Title: PP_0094 – 5'-nucleotidase, Pseudomonas putida [Q88RN5]

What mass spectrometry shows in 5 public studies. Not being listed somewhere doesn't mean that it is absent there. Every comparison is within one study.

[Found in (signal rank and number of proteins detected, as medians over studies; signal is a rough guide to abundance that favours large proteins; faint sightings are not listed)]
- cultured cells	no. 1600 of 2600 (5 studies, 1300 to 1900)

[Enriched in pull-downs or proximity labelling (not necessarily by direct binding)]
- PQQ2 probe vs native PQQ [Pseudomonas putida KT2440 cells labeled in situ and enriched on streptavidin]: quantified only in PQQ2 probe (n=4)
- PQQ4 probe vs native PQQ [Pseudomonas putida KT2440 cells labeled in situ and enriched on streptavidin]: quantified only in PQQ4 probe (n=4)